MCM2 – DNA replication licensing factor MCM2, Gallus gallus

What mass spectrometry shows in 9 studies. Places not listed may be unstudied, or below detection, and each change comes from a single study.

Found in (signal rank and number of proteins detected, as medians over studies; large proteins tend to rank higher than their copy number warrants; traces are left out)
bursa of Fabricius (Gallus gallus with Reticuloendotheliosis virus)	rank 62 of 5600 (1 study)
DT40 cells	rank 240 of 5100 (2 studies, 140 to 350)
chondrogenic micromass culture	rank 340 of 5900 (1 study)
midbrain	rank 870 of 5800 (1 study)
embryonic fibroblasts	rank 1400 of 2300 (1 study)
brain	rank 3000 of 6300 (1 study)
liver	rank 3500 of 5300 (1 study)

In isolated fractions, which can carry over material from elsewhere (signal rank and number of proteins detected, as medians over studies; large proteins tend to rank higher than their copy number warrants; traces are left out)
DT40 cells, chromatin	rank 55 of 4200 (1 study)

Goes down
chondrogenic micromass cultures from chicken embryonic limb bud chondroprogenitor cells; day 15 vs day 1 of chondrogenic culture: 14x (n=3)
chondrogenic micromass cultures from chicken embryonic limb bud chondroprogenitor cells; day 6 vs day 1 of chondrogenic culture: 5x (n=3)

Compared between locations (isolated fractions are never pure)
Gallus gallus embryo cells; migrasomes (collagen) vs cell body: 1.4x lower (n=3)
Gallus gallus embryo cells; migrasomes (trypsin) vs cell body: 1.4x lower (n=2)